## Oxidized phosphatidylcholines in human TIG-3 fibroblasts

Normal human TIG-3 lung fibroblasts were grown in culture and their lipids extracted with an antioxidant to preserve oxidation products. A targeted LC-MS method then measured oxidized phosphatidylcholine species. The material pools proliferating cells across the study's conditions, including cells treated with erastin, which blocks cystine import and triggers ferroptosis, an iron-dependent cell death driven by lipid peroxidation. Some cells also received compounds that raise or lower lysosomal pH.

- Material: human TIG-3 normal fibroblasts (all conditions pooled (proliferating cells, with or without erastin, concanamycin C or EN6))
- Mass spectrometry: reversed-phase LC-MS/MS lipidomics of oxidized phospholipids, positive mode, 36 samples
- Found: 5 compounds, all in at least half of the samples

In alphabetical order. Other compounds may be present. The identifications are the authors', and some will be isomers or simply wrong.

- PC 36:4;O
- PC 36:4;O2
- PC 36:4;O3 | detected in 32 of 36
- PC 38:4;O2
- PC 38:4;O3

All species are phosphatidylcholines with four double bonds (36:4 and 38:4) carrying one to three added oxygens. Such polyunsaturated chains, typically arachidonate-containing, are the preferred substrates of lipid peroxidation. Because erastin-treated cells are included, the oxidized pool partly reflects induced ferroptotic peroxidation and not only resting levels.